== ZMYM6 (Zinc finger MYM-type protein 6), Homo sapiens ==

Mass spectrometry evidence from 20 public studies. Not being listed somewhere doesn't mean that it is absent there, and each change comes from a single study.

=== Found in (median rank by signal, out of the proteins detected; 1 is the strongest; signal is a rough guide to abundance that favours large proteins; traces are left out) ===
D283 Med cells — #4400 of 9600 (1 study)
2-cell embryo — #4100 of 6100 (1 study)
WM239A cells — #4800 of 7200 (1 study)
embryoid bodies — #6100 of 9500 (1 study)
induced pluripotent stem cells — #6500 of 9600 (1 study)
HEK293 cells — #7500 of 11000 (1 study)

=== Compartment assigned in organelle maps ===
nucleus — NCI-H1568 cells, NCI-H2009 cells
nucleosol — HCC827 cells, MCF7 cells

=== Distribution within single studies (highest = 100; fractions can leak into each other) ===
HCC1187 cells 100, HCC70 cells 92, BT-549 cells 78, HCC1937 cells 75, down to MCF7 cells 52
SUM149PT cells 100, MDA-MB-157 cells 65, HCC1419 cells 64, HCC38 cells 62, down to T47D cells 45

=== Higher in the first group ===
replicative senescence vs proliferative, in human IMR90 lung fibroblasts: 1.5x (n=4)
8 uM Bortezomib (4 h) vs untreated, proliferative cells, in human IMR90 lung fibroblasts: 1.5x (n=4)
erdafitinib-resistant vs parental, in human JMSU1 bladder cancer cells: 1.7x (n=3)
large cell neuroendocrine carcinoma vs adenocarcinoma, in early-stage non-small cell lung cancer tumours: 1.4x (n=10)

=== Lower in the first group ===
day 2 vs day 0 of neuronal differentiation, in H9 human embryonic stem cells differentiating into induced neurons by NGN2 induction: 1.4x (n=2)
day 4 vs day 0 of neuronal differentiation, in H9 human embryonic stem cells differentiating into induced neurons by NGN2 induction: 1.7x (n=2)
day 6 vs day 0 of neuronal differentiation, in H9 human embryonic stem cells differentiating into induced neurons by NGN2 induction: 1.7x (n=2)
day 8 vs day 0 of neuronal differentiation, in H9 human embryonic stem cells differentiating into induced neurons by NGN2 induction: 1.7x (n=2); this study has 2 more such comparisons
iPSC 201B7 vs parental dermal fibroblasts, in human induced pluripotent stem cells 201B7 vs human dermal fibroblasts HDF1388 in culture: 5x (n=3)
day 10 of neuronal differentiation vs undifferentiated iPSCs, in human KOLF2.1J iPSCs differentiated into neurons in culture: 1.8x (n=5)
day 14 of neuronal differentiation vs undifferentiated iPSCs, in human KOLF2.1J iPSCs differentiated into neurons in culture: 1.9x (n=5)
day 21 of neuronal differentiation vs undifferentiated iPSCs, in human KOLF2.1J iPSCs differentiated into neurons in culture: 1.8x (n=5)

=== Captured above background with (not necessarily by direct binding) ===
VPS72 antibody IP vs GFP antibody IP, in native mononucleosome chromatin immunoprecipitates from human HEK293T cells: quantified only in VPS72 IP (n=2)
EZH2 ProtA-TurboID vs IgG control, after DMSO, in human NCI-H69 small cell lung cancer cells: 2.2x (n=3)

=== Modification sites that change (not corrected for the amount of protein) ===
S397 phosphorylation (O95789): 10% serum (10 min) vs untreated, in human cardiac myocytes (HCM) in culture: 22x lower (n=4)
S397 phosphorylation (O95789): DYRK1B-SFB overexpression (doxycycline, 36 h) vs DYRK1B control line, in human RPE1 epithelial cells: 2.2x lower (n=2)
S730 phosphorylation (O95789): MRTX1257 (24 h) vs DMSO, in human NCI-H358 lung cancer cells: 1.3x lower (n=4)
S730 phosphorylation (O95789): 8 days vs 0 min of differentiation, in human pluripotent stem cells differentiating into cerebral organoids: 1.4x lower (n=4)